Protein abundance in blood plasma of chow-fed sedentary male C57BL/6J mice (1 to 150 of 301)

Blood plasma was collected by cardiac puncture into EDTA from male C57BL/6J mice kept on a standard chow diet without treadmill training. They were the sedentary control group in a study of how a high-fat diet and treadmill exercise affect the plasma proteome. Plasma was digested with trypsin without depleting abundant proteins and measured by data-independent acquisition mass spectrometry.

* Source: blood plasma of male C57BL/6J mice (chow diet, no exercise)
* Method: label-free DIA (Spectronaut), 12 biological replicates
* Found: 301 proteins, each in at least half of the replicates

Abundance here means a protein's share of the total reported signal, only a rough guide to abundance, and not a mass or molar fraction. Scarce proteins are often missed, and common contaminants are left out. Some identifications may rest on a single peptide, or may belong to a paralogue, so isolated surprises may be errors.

* Alb [P07724] [16%]
* Apoa1 [Q00623] [6.7%]
* Tf [Q921I1] [6%]
* Serpina1a [P07758] [6%]
* Serpina3k [P07759] [4.3%]
* Pzp [Q61838] [3.9%]
* Pf4 [Q9Z126] [2.9%]
* Serpina1e [Q00898] [2.6%]
* Hpx [Q91X72] [2.5%]
* Apoa2 [P09813] [2.4%]
* Ttr [P07309] [2.2%]
* Mug1 [P28665] [2%]
* Fgb [Q8K0E8] [1.9%]
* Fgg [Q8VCM7] [1.8%]
* Serpina3m [Q03734] [1.5%]
* Ighm [P01872] [1.5%]
* C3 [P01027] [1.5%]
* Fga [E9PV24] [1.4%]
* Ces1c [P23953] [1.2%]
* Hbb-bs [A8DUK4] [1.2%]
* Serpina1d [Q00897] [1.1%]
* Apoa4 [P06728] [0.99%]
* Gc [P21614] [0.94%]
* Serpina1b [P22599] [0.94%]
* Ighg2b [A0A0A6YVP0] [0.89%]
* C8a [Q8K182] [0.78%]
* Clu [Q06890] [0.73%]
* Kng1 [O08677] [0.7%]
* Hba-a1 [Q91VB8] [0.62%]
* Apoc1 [P34928] [0.62%]
* Plg [P20918] [0.54%]
* Ahsg [P29699] [0.53%]
* Cp [Q61147] [0.5%]
* Apoc3 [P33622] [0.5%]
* Hrg [Q9ESB3] [0.49%]
* Vtn [P29788] [0.45%]
* Fn1 [P11276] [0.38%]
* Pon1 [P52430] [0.34%]
* Ighg2c [F6TQW2] [0.33%]
* Igha [A0A0A6YXW6] [0.32%]
* Apon [G3X9D6] [0.32%]
* Ambp [Q07456] [0.3%]
* Inhca [Q9DBD0] [0.29%]
* C5 [P06684] [0.29%]
* Orm1 [Q60590] [0.26%]
* Hp [Q61646] [0.26%]
* Klkb1 [P26262] [0.26%]
* Serpinc1 [P32261] [0.26%]
* F2 [P19221] [0.25%]
* Gm20547 [B8JJN0] [0.24%]
* Rbp4 [Q00724] [0.23%]
* Kng2 [Q6S9I2] [0.23%]
* Jchain [P01592] [0.23%]
* Cfhr2 [Q61405] [0.22%]
* Serpina3n [Q91WP6] [0.22%]
* Gar1 [Q9CY66] [0.22%]
* Lrg1 [Q91XL1] [0.22%]
* Igkv8-27 [A0A075B5N4] [0.22%]
* Selenop [P70274] [0.21%]
* C9 [P06683] [0.21%]
* Fetub [Q9QXC1] [0.21%]
* Serping1 [P97290] [0.21%]
* Gpx3 [P46412] [0.2%]
* Agt [P11859] [0.2%]
* Igkv9-124 [A0A075B5K2] [0.2%]
* Saa4 [P31532] [0.19%]
* Itih4 [A6X935] [0.19%]
* Gsn [P13020] [0.19%]
* Apoh [Q01339] [0.19%]
* Cpn2 [Q9DBB9] [0.18%]
* Cfh [P06909] [0.18%]
* H2-Q10 [P01898] [0.17%]
* C7 [D3YXF5] [0.17%]
* Apod [P51910] [0.17%]
* Cfi [Q61129] [0.16%]
* Azgp1 [Q64726] [0.16%]
* P33monox [Q9DBN4] [0.16%]
* Orm2 [P07361] [0.16%]
* C4b [P01029] [0.15%]
* Igkc [P01837] [0.15%]
* Cpn1 [Q9JJN5] [0.15%]
* Ighv3-5 [A0A0A0MQC1] [0.15%]
* Afm [O89020] [0.15%]
* Igkv6-23 [A0A140T8N5] [0.15%]
* Apoe [P08226] [0.15%]
* Serpind1 [P49182] [0.14%]
* Qsox1 [Q8BND5] [0.14%]
* Lum [P51885] [0.14%]
* Apob [E9Q414] [0.14%]
* Gpld1 [O70362] [0.14%]
* Ighg1 [P01868] [0.13%]
* Lcat [P16301] [0.13%]
* Mup2 [P11589] [0.13%]
* Apom [Q9Z1R3] [0.13%]
* Serpina6 [Q06770] [0.13%]
* Itih1 [Q61702] [0.13%]
* Itih2 [Q61703] [0.12%]
* Il1rap [Q61730] [0.12%]
* Ces1b [D3Z5G7] [0.12%]
* Ighv1-50 [A0A075B5W1] [0.11%]
* Igkv5-39 [A0A075B5M7] [0.11%]
* Mbl2 [P41317] [0.11%]
* Serpinf2 [Q61247] [0.11%]
* Rd3 [Q8BRE0] [0.11%]
* C2 [P21180] [0.11%]
* C8b [Q8BH35] [0.1%]
* B2m [P01887] [0.1%]
* Atxn7 [Q8R4I1] [0.1%]
* Itih3 [Q61704] [0.097%]
* C6 [E9Q6D8] [0.097%]
* Mup3 [P04939] [0.096%]
* Cpb2 [Q9JHH6] [0.091%]
* F12 [Q80YC5] [0.09%]
* Lifr [P42703] [0.089%]
* Apoc4 [Q61268] [0.088%]
* Serpina3g [Q5I2A0] [0.083%]
* F10 [O88947] [0.083%]
* C8g [Q8VCG4] [0.083%]
* Adipoq [Q60994] [0.081%]
* Cfp [P11680] [0.08%]
* Itpr2 [Q9Z329] [0.079%]
* Mup20 [Q5FW60] [0.079%]
* Ighv6-3 [A0A075B5T2] [0.077%]
* Mup14 [A2CEK7] [0.074%]
* Ighv4-1 [A0A075B5R5] [0.066%]
* Igkv1-135 [A0A0B4J1H7] [0.065%]
* Igkv19-93 [A0A0G2JFZ3] [0.064%]
* Eefsec [Q9JHW4] [0.063%]
* Igkv5-48 [P01642] [0.063%]
* Cfd [P03953] [0.062%]
* Ighv1-81 [A0A075B5Y4] [0.061%]
* Mgam [B5THE2] [0.059%]
* Igfals [P70389] [0.059%]
* Pglyrp2 [Q8VCS0] [0.059%]
* Igkv4-57 [A0A0A6YYE7] [0.056%]
* Ecm1 [Q61508] [0.056%]
* Mepe [Q8K4L6] [0.054%]
* Serpina10 [Q8R121] [0.053%]
* Crp [P14847] [0.052%]
* C1s1 [Q8CG14] [0.051%]
* Igkv16-104 [A0A0B4J1I1] [0.05%]
* Lyz2 [P08905] [0.049%]
* C1qa [P98086] [0.049%]
* Igkv6-17 [A0A140T8Q3] [0.048%]
* Ighv1-15 [A0A0A6YXA5] [0.047%]
* Ighv10-3 [A0A075B5T6] [0.047%]
* Snx13 [Q6PHS6] [0.047%]
* Ppbp [Q9EQI5] [0.045%]
* Cd5l [Q9QWK4] [0.044%]
* Mbl1 [P39039] [0.043%]

Liver-made carriers, protease inhibitors, apolipoproteins, complement and fibrinogen chains dominate the list, as expected for undepleted plasma. Several alpha-1-antitrypsin and serine protease inhibitor A3 paralogs rank high, reflecting the expanded Serpina family in mice. Platelet factor 4 and haemoglobin chains are also near the top, which points to some platelet release and red-cell carry-over during blood collection. Values are each protein's share of the total measured signal, not absolute amounts.